# Mus musculus Ccser1 – Serine-rich coiled-coil domain-containing protein 1

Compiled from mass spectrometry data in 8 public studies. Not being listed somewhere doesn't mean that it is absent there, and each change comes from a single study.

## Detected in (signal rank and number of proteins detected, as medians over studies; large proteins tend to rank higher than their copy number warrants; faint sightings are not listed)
colon epithelial cells [#4700 of 6800 (1 study)]
kidney [#6300 of 11000 (1 study)]
MIN6 cells [#5600 of 8300 (1 study)]
liver [#6700 of 11000 (1 study)]
brain [#6800 of 9900 (1 study)]

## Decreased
EpCAM+ colonic epithelial cells sorted from distal colon of C57BL/6 mice | wild-type C. rodentium-attached cells (6 dpi) vs uninfected | 1.8-fold (n=3)
EpCAM+ colonic epithelial cells sorted from distal colon of C57BL/6 mice | CRM12 C. rodentium-attached cells (6 dpi) vs uninfected | 1.9-fold (n=3)

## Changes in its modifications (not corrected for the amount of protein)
S330 phosphorylation (Q8C0C4): ULK1/ULK2 double knockout mouse embryonic fibroblasts | HBSS starvation (1 h) vs fed DMEM, in ULK1-re-expressing cells | 2.2-fold lower (n=5)
S375 phosphorylation (Q8C0C4): ULK1/ULK2 double knockout mouse embryonic fibroblasts | HBSS starvation (1 h) vs fed DMEM, in ULK1-re-expressing cells | 1.7-fold lower (n=5)
S462 phosphorylation (Q8C0C4): cultured hippocampal neurons from mouse embryos (DIV21) | high KCl (56 mM, 5 min) vs low KCl (5.6 mM, 5 min) | 2.5-fold lower (n=4)
S462 phosphorylation (Q8C0C4): isolated pancreatic islets of mice | norepinephrine (30 min) vs untreated | 1.5-fold lower (n=3)
S772 phosphorylation (Q8C0C4): cortex of 4-6 week-old mice | TrkC D240A;D242A knock-in vs wild type | 1.3-fold higher (n=4)
T465 phosphorylation (Q8C0C4): isolated pancreatic islets of mice | norepinephrine (30 min) vs untreated | 1.6-fold lower (n=3)